# CLPS – Colipase in Homo sapiens [P04118]

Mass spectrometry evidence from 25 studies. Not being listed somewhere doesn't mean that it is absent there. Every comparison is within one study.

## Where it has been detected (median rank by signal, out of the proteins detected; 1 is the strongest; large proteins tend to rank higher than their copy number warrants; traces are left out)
feces  #6 of 610 (1 study)
municipal wastewater influent (microbial community with Homo sapiens)  #24 of 9000 (1 study)
pancreatic islets  #49 of 3600 (3 studies, 23 to 190)
pancreas  #53 of 2600 (6 studies, 18 to 720)
stool  #44 of 370 (1 study)
pancreatic tumor  #250 of 8200 (2 studies, 230 to 270)
feces (microbial community with Homo sapiens)  #280 of 820 (3 studies, 70 to 680)
exocrine pancreas parenchyma  #760 of 2500 (1 study)
amniotic fluid  #670 of 1800 (1 study)
gut microbiome (microbial community with Homo sapiens)  #530 of 790 (1 study)
pancreatic stroma  #1200 of 2000 (1 study)
urine  #1300 of 2200 (2 studies, 1000 to 1700)
esophagus  #2600 of 6000 (1 study)

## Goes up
CKD stage 5 vs healthy controls — urine of adult people — 1.7x (n=6)

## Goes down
neoplastic parenchyma vs histologically healthy acinar parenchyma — microdissected parenchymal regions of pancreas from pancreatic ductal adenocarcinoma patients — 110x (n=9)
acinar cell carcinoma vs normal — formalin-fixed paraffin-embedded pancreas tissue from people — 5.4x (n=9)
pancreatoblastoma vs normal — formalin-fixed paraffin-embedded pancreas tissue from people — 25x (n=9)
pancreatic ductal adenocarcinoma vs normal — formalin-fixed paraffin-embedded pancreas tissue from people — 340x (n=9)

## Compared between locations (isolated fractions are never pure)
ductal organoids vs exocrine tissue — Homo sapiens — quantified only in Exocrine tissue (n=2)